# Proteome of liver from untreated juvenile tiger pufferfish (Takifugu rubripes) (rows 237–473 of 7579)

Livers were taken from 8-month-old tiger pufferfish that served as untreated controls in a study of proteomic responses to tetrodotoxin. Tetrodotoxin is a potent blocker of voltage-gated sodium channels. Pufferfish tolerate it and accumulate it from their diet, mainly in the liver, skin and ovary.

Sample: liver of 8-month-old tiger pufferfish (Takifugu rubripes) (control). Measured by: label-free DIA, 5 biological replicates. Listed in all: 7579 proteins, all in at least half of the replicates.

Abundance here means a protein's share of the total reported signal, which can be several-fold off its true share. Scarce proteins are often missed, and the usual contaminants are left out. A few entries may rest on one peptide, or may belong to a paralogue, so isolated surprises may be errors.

| rank | id | protein | share (ppm) |
| --- | --- | --- | --- |
| 237 | Mx | Interferon-induced GTP-binding protein Mx | 790 |
| 238 | arg1 | Arginase | 790 |
| 239 | A0A674MJ29 | alanine transaminase | 790 |
| 240 | scp2 | Sterol carrier protein 2 | 790 |
| 241 | rpn2 | Dolichyl-diphosphooligosaccharide--protein glycosyltransferase subunit 2 | 780 |
| 242 | A0A3B5K507 | Carboxylic ester hydrolase | 780 |
| 243 | rpl32 | 60S ribosomal protein L32 | 780 |
| 244 | LOC101074356 | Chymotrypsin B-like | 770 |
| 245 | phb2 | Prohibitin | 770 |
| 246 | A0A3B5K4U5 | Carboxylic ester hydrolase | 760 |
| 247 | LOC101080185 | Proliferation-associated protein 2G4 | 760 |
| 248 | abat | 4-aminobutyrate aminotransferase, mitochondrial | 760 |
| 249 | A0A674NTJ9 | 60S ribosomal protein L36 | 760 |
| 250 | rps10 | Ribosomal protein S10 | 750 |
| 251 | cth | Cystathionine gamma-lyase | 750 |
| 252 | LOC101074031 | 3-hydroxyanthranilate 3,4-dioxygenase | 750 |
| 253 | CPA1 | Pancreatic carboxypeptidase A1 | 740 |
| 254 | LOC101070859 | Calnexin | 730 |
| 255 | LOC115252364 | Stress-70 protein, mitochondrial | 730 |
| 256 | surf4 | Surfeit locus protein 4 | 720 |
| 257 | H2TC41 | Electron transfer flavoprotein subunit alpha | 720 |
| 258 | rpl35a | Large ribosomal subunit protein eL33 | 720 |
| 259 | rpl34 | Large ribosomal subunit protein eL34 | 710 |
| 260 | LOC101075286 | Alpha-actinin-1 | 700 |
| 261 | eef1b2 | Elongation factor 1-beta | 700 |
| 262 | LOC101071000 | Phosphoenolpyruvate carboxykinase, cytosolic | 700 |
| 263 | rpl15 | Ribosomal protein L15 | 700 |
| 264 | psme1 | Proteasome activator complex subunit 1 | 690 |
| 265 | AKR1D1 | Aldo-keto reductase family 1 member D1 | 690 |
| 266 | A0A674PGW9 | Catechol-O-methyltransferase domain containing 1 | 680 |
| 267 | LOC101073758 | Serpin domain-containing protein | 680 |
| 268 | P61944 | Lysozyme C | 680 |
| 269 | LOC101063630 | High mobility group-T protein-like | 670 |
| 270 | LOC101063001 | Scavenger receptor cysteine-rich type 1 protein M130-like | 670 |
| 271 | A0A674MMM0 | Cytochrome b5 type A (microsomal) | 670 |
| 272 | A0A674MVK1 | Poly A binding protein, cytoplasmic 1 b | 660 |
| 273 | A0A3B5KH68 | Medium-chain specific acyl-CoA dehydrogenase, mitochondrial | 650 |
| 274 | ncl | Nucleolin | 650 |
| 275 | LOC101076986 | Peroxiredoxin-6 | 650 |
| 276 | amt | Aminomethyltransferase | 640 |
| 277 | LOC101064648 | Cytochrome P450 2K1-like | 640 |
| 278 | A0A3B5KBP9 | Interferon-induced GTP-binding protein Mx | 640 |
| 279 | A0A674MDQ0 | AU RNA binding protein/enoyl-CoA hydratase | 640 |
| 280 | LOC101069509 | Tricarboxylate transport protein, mitochondrial | 640 |
| 281 | ATPase | ATP synthase subunit a | 640 |
| 282 | A0A674MG14 | Hydroxysteroid dehydrogenase-like protein 2 | 630 |
| 283 | CTRB2 | Chymotrypsin A-like | 630 |
| 284 | A0A3B5K7N1 | 3-hydroxyacyl-CoA dehydrogenase | 630 |
| 285 | A0A674ND98 | Acetyl-coenzyme A synthetase | 620 |
| 286 | sord | Sorbitol dehydrogenase | 620 |
| 287 | LOC101061501 | Small ribosomal subunit protein uS7 | 620 |
| 288 | LOC101069732 | Voltage-dependent anion-selective channel protein 2 | 620 |
| 289 | atp5pb | ATP synthase subunit b | 620 |
| 290 | LOC101068683 | Adenosine kinase | 610 |
| 291 | dad1 | Dolichyl-diphosphooligosaccharide--protein glycosyltransferase subunit DAD1 | 610 |
| 292 | LOC101071818 | Fibronectin | 610 |
| 293 | ATP1A1 | Sodium/potassium-transporting ATPase subunit alpha | 610 |
| 294 | ak2 | Adenylate kinase 2, mitochondrial | 610 |
| 295 | DDX39A | RNA helicase | 600 |
| 296 | pygl | Alpha-1,4 glucan phosphorylase | 600 |
| 297 | aldh6a1 | methylmalonate-semialdehyde dehydrogenase (CoA acylating) | 600 |
| 298 | LOC101076976 | Heat shock protein HSP 90-alpha | 600 |
| 299 | ucp1 | Mitochondrial brown fat uncoupling protein 1 | 600 |
| 300 | si:ch211-153b23.5 | Si:ch211-153b23.5 | 600 |
| 301 | A0A674P3U9 | Eukaryotic translation initiation factor 5A | 600 |
| 302 | amdhd1 | imidazolonepropionase | 600 |
| 303 | cox4i1 | Cytochrome c oxidase subunit 4 | 590 |
| 304 | hmgcs1 | Hydroxymethylglutaryl-CoA synthase | 590 |
| 305 | A0A674PR56 | 4-hydroxy-2-oxoglutarate aldolase, mitochondrial | 590 |
| 306 | ACTN4 | Alpha-actinin-4 | 580 |
| 307 | GBE1 | 1,4-alpha-glucan branching enzyme | 580 |
| 308 | UGP2 | UTP--glucose-1-phosphate uridylyltransferase | 580 |
| 309 | A0A3B5KDX2 | UDP-glucose 6-dehydrogenase | 580 |
| 310 | rpl3 | 60S ribosomal protein L3 | 580 |
| 311 | atp5po | ATP synthase subunit O, mitochondrial | 570 |
| 312 | LOC101063521 | H3 histone, family 3A | 570 |
| 313 | A0A674MAB3 | Ubiquinol-cytochrome c reductase core protein 1 | 570 |
| 314 | A0A3B5KVH8 | Flavin-containing monooxygenase | 560 |
| 315 | LOC101069574 | Large ribosomal subunit protein uL16 | 560 |
| 316 | eef1g | Eukaryotic translation elongation factor 1 gamma | 560 |
| 317 | LOC101078984 | Acidic leucine-rich nuclear phosphoprotein 32 family member | 560 |
| 318 | LOC101073928 | Ras-related protein Rab-11A | 560 |
| 319 | rplp2 | Large ribosomal subunit protein P2 | 560 |
| 320 | pgrmc1 | Membrane-associated progesterone receptor component 1 | 550 |
| 321 | rps24 | Small ribosomal subunit protein eS24 | 550 |
| 322 | si:ch211-117n7.7 | Si:ch211-117n7.6 | 550 |
| 323 | rpl36 | 60S ribosomal protein L36 | 550 |
| 324 | HNMT | Histamine N-methyltransferase | 550 |
| 325 | as3mt | Arsenite methyltransferase | 540 |
| 326 | rpl30 | Large ribosomal subunit protein eL30 | 540 |
| 327 | sec61g | Protein transport protein Sec61 subunit gamma | 540 |
| 328 | fbl | rRNA 2'-O-methyltransferase fibrillarin | 540 |
| 329 | LOC101069204 | Peptidyl-prolyl cis-trans isomerase | 530 |
| 330 | A0A674MBK9 | ISG15 ubiquitin like modifier | 530 |
| 331 | LOC101067231 | Phosphoglycerate mutase | 530 |
| 332 | LOC101074770 | Tubulin alpha chain | 530 |
| 333 | suclg2 | Succinate--CoA ligase | 530 |
| 334 | MYH9 | Myosin-9 | 530 |
| 335 | ACSF2 | Medium-chain acyl-CoA ligase ACSF2, mitochondrial | 530 |
| 336 | ahsg2 | Alpha-2-HS-glycoprotein 2 | 530 |
| 337 | atp5mj | Zgc:193541 | 520 |
| 338 | LOC101075287 | Microsomal glutathione S-transferase 3-like | 520 |
| 339 | ywhaq | Tyrosine 3-monooxygenase/tryptophan 5-monooxygenase activation protein theta | 520 |
| 340 | acox3 | Acyl-coenzyme A oxidase | 510 |
| 341 | LOC101064923 | Haptoglobin-like | 510 |
| 342 | LOC101061436 | Cytochrome P450 4V2 | 510 |
| 343 | LOC101077253 | Glyceraldehyde-3-phosphate dehydrogenase | 510 |
| 344 | A0A674M9K0 | calcium/calmodulin-dependent protein kinase | 510 |
| 345 | rps11 | Small ribosomal subunit protein uS17 | 510 |
| 346 | LOC101068573 | Complement C1q tumor necrosis factor-related protein 3-like | 500 |
| 347 | A0A3B5KG01 | Macroglobulin domain-containing protein | 500 |
| 348 | LOC101075563 | alcohol dehydrogenase (NADP(+)) | 500 |
| 349 | acss1 | Acetyl-coenzyme A synthetase | 490 |
| 350 | LOC101064505 | Calmodulin 3 | 490 |
| 351 | A0A674MV16 | Amine oxidase | 490 |
| 352 | LOC101068302 | 40S ribosomal protein S27 | 490 |
| 353 | COL6A2 | Collagen alpha-2(VI) chain | 490 |
| 354 | qars1 | glutamine--tRNA ligase | 490 |
| 355 | LOC101068741 | CD209 antigen-like | 480 |
| 356 | A0A3B5K9P9 | Aldehyde dehydrogenase | 480 |
| 357 | iqgap2 | IQ motif containing GTPase activating protein 2 | 480 |
| 358 | LOC101062460 | Tubulin, alpha 8 like 3 | 480 |
| 359 | A0A674MUM7 | Small ribosomal subunit protein uS12 | 480 |
| 360 | atp5meb | ATP synthase subunit e, mitochondrial | 480 |
| 361 | A0A674PBR0 | H15 domain-containing protein | 480 |
| 362 | ALDH1L2 | 10-formyltetrahydrofolate dehydrogenase | 480 |
| 363 | LOC101072733 | ATP synthase subunit g, mitochondrial-like | 470 |
| 364 | rps28 | Small ribosomal subunit protein eS28 | 470 |
| 365 | aass | Aminoadipate-semialdehyde synthase | 460 |
| 366 | A0A674MFK6 | Aconitate hydratase, mitochondrial | 460 |
| 367 | LOC101073860 | S-adenosylmethionine synthase | 460 |
| 368 | apmap | Adipocyte plasma membrane-associated protein | 460 |
| 369 | rbm12 | RNA binding motif protein 12 | 460 |
| 370 | cyc-B | Cytochrome c-b | 460 |
| 371 | A0A674MIQ8 | Dihydrolipoyl dehydrogenase | 460 |
| 372 | qdpr | Dihydropteridine reductase | 460 |
| 373 | MCT1a | Monocarboxylate transporter 1 | 460 |
| 374 | LOC101062217 | Myosin regulatory light polypeptide 9 | 460 |
| 375 | GNA12 | Guanine nucleotide-binding protein subunit alpha-13 | 460 |
| 376 | A0A674NPZ3 | Large ribosomal subunit protein uL29 | 460 |
| 377 | H2RNP7 | Sulfotransferase | 450 |
| 378 | miox | Inositol oxygenase | 450 |
| 379 | glyctk | Glycerate kinase | 450 |
| 380 | hexb | Beta-hexosaminidase | 450 |
| 381 | mthfd1 | C-1-tetrahydrofolate synthase, cytoplasmic | 440 |
| 382 | LOC101077362 | Clathrin heavy chain | 440 |
| 383 | rpl21 | 60S ribosomal protein L21 | 440 |
| 384 | LOC101066554 | glycerol kinase | 440 |
| 385 | etfdh | Electron transfer flavoprotein-ubiquinone oxidoreductase | 440 |
| 386 | ddah1 | Dimethylarginine dimethylaminohydrolase 1 | 440 |
| 387 | A0A3B5K3C6 | S-(hydroxymethyl)glutathione dehydrogenase | 440 |
| 388 | TPM1 | Tropomyosin 1 | 440 |
| 389 | rpl36a | Large ribosomal subunit protein eL42 | 440 |
| 390 | lum | Lumican | 430 |
| 391 | c4 | Complement C4 | 430 |
| 392 | LOC105416693 | Trypsin-3-like | 430 |
| 393 | Q66PG8 | Trypsinogen | 430 |
| 394 | KMO | Kynurenine 3-monooxygenase | 430 |
| 395 | A0A674MA08 | Tubulin/FtsZ GTPase domain-containing protein | 430 |
| 396 | anxa4 | Annexin | 430 |
| 397 | ethe1 | ETHE1 persulfide dioxygenase | 420 |
| 398 | LOC101066349 | long-chain-fatty-acid--CoA ligase | 420 |
| 399 | gcat | Glycine C-acetyltransferase | 420 |
| 400 | LOC101063025 | 10-formyltetrahydrofolate dehydrogenase | 420 |
| 401 | H2TVI1 | SEC61 translocon beta subunit | 420 |
| 402 | hdlbp | High density lipoprotein binding protein | 420 |
| 403 | aifm1 | Apoptosis inducing factor mitochondria associated 1 | 420 |
| 404 | LOC101074802 | Small ribosomal subunit protein eS17 | 410 |
| 405 | vdac3 | Voltage-dependent anion-selective channel protein 3 | 410 |
| 406 | hm13 | Histocompatibility minor 13 | 410 |
| 407 | LOC101071849 | glutamine--fructose-6-phosphate transaminase (isomerizing) | 410 |
| 408 | decr1 | 2,4-dienoyl-CoA reductase [(3E)-enoyl-CoA-producing] | 410 |
| 409 | hspe1 | 10 kDa heat shock protein, mitochondrial | 410 |
| 410 | lmnb2 | Lamin B2 | 400 |
| 411 | LOC497187 | IF rod domain-containing protein | 400 |
| 412 | A0A674NTB5 | Translocon-associated protein subunit delta | 400 |
| 413 | LOC101074248 | pancreatic elastase II | 400 |
| 414 | PON1 | Paraoxonase | 400 |
| 415 | prdx4 | thioredoxin-dependent peroxiredoxin | 400 |
| 416 | fkbp11 | peptidylprolyl isomerase | 400 |
| 417 | A0A674MA30 | Uncharacterized protein | 400 |
| 418 | LOC101067074 | Kininogen | 400 |
| 419 | LOC100049642 | Flotillin | 400 |
| 420 | LOC101076802 | dolichyl-diphosphooligosaccharide--protein glycotransferase | 390 |
| 421 | TPM4-2 | Tropomyosin alpha-4 chain | 390 |
| 422 | A0A674MUG1 | Polyadenylate-binding protein | 390 |
| 423 | H2U0M3 | 40S ribosomal protein S26 | 390 |
| 424 | A0A3B5KN17 | Acyl-CoA thioesterase 19 | 390 |
| 425 | acss2 | Propionate--CoA ligase | 390 |
| 426 | dpyd | Dihydropyrimidine dehydrogenase | 390 |
| 427 | LOC101071997 | Rab GDP dissociation inhibitor | 390 |
| 428 | A0A3B5K0J9 | Peptidase S1 domain-containing protein | 390 |
| 429 | LOC115246453 | Profilin | 380 |
| 430 | RTN4 | Reticulon | 380 |
| 431 | LOC101076537 | glucuronosyltransferase | 380 |
| 432 | NAMPT | Nicotinamide phosphoribosyltransferase | 380 |
| 433 | CYP1A1 | Cytochrome P450 1A | 380 |
| 434 | LOC101064556 | Coiled-coil domain-containing protein 8 homolog | 380 |
| 435 | slc25a10 | Solute carrier family 25 member 10 | 380 |
| 436 | cap1 | Adenylyl cyclase-associated protein | 380 |
| 437 | marc1 | Mitochondrial amidoxime reducing component 1 | 380 |
| 438 | sec11a | Signal peptidase complex catalytic subunit SEC11 | 380 |
| 439 | A0A3B5KKL8 | Protein phosphatase 2, regulatory subunit A, beta a | 370 |
| 440 | LOC101075700 | Cytochrome P450 2J1-like | 370 |
| 441 | rps12 | 40S ribosomal protein S12 | 370 |
| 442 | A0A674NQ45 | Metalloendopeptidase | 370 |
| 443 | A0A674MKH0 | Ezrin | 370 |
| 444 | LOC101062272 | ferroxidase | 370 |
| 445 | H2AZ1 | Histone H2A | 370 |
| 446 | sar1b | small monomeric GTPase | 370 |
| 447 | snrpd3 | Small nuclear ribonucleoprotein Sm D3 | 370 |
| 448 | prdx3 | Peroxiredoxin 3 | 370 |
| 449 | SLC38A3 | Sodium-coupled neutral amino acid transporter 3-like | 370 |
| 450 | LOC101067277 | Small nuclear ribonucleoprotein E | 360 |
| 451 | A0A674NF20 | Tripeptidyl peptidase I | 360 |
| 452 | LOC101078870 | VIP36-like protein | 360 |
| 453 | LOC101070117 | Rho-related GTP-binding protein RhoA-C-like | 360 |
| 454 | uba1 | Ubiquitin like modifier activating enzyme 1 | 360 |
| 455 | RAC1 | Rac family small GTPase 1 | 360 |
| 456 | LOC101063187 | Cytochrome b-c1 complex subunit 2, mitochondrial-like | 360 |
| 457 | A0A3B5K7T4 | Transaldolase | 360 |
| 458 | AKR7L | Aflatoxin B1 aldehyde reductase member 4-like | 360 |
| 459 | A0A674MP49 | 40S ribosomal protein S27 | 360 |
| 460 | LOC101075544 | Perilipin | 350 |
| 461 | A0A3B5K9G0 | Uncharacterized protein | 350 |
| 462 | LOC101067448 | Tyrosine 3-monooxygenase/tryptophan 5-monooxygenase activation protein beta | 350 |
| 463 | naca | Nascent polypeptide associated complex subunit alpha | 350 |
| 464 | sfxn2 | Sidoreflexin | 350 |
| 465 | dars1 | Aspartate--tRNA ligase, cytoplasmic | 350 |
| 466 | snrpd2 | Small nuclear ribonucleoprotein Sm D2 | 350 |
| 467 | LOC101073972 | Annexin | 350 |
| 468 | LOC101070744 | Grancalcin-like | 350 |
| 469 | LOC101065425 | small monomeric GTPase | 350 |
| 470 | LOC101076529 | Ras-related protein rab7 | 350 |
| 471 | fahd1 | Oxaloacetate tautomerase FAHD1, mitochondrial | 350 |
| 472 | tars1 | threonine--tRNA ligase | 350 |
| 473 | LOC101062905 | S-adenosylmethionine synthase | 350 |